Pseudomonas aeruginosa PA0418 Uncharacterized protein [Q9I695]

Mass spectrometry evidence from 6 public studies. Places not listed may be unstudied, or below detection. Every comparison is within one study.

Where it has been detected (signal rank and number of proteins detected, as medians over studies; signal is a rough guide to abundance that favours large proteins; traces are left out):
cultured cells	#1400 of 3500 (6 studies, 1000 to 2700)
cultured cells (Pseudomonas aeruginosa with Pseudomonas phage phiKZ)	#2100 of 3300 (1 study)

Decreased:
hydrogen peroxide (2 h) vs untreated 2 h control — Pseudomonas aeruginosa clinical isolate LESB58 grown in cation-adjusted Mueller-Hinton broth — 2.1-fold (n=4)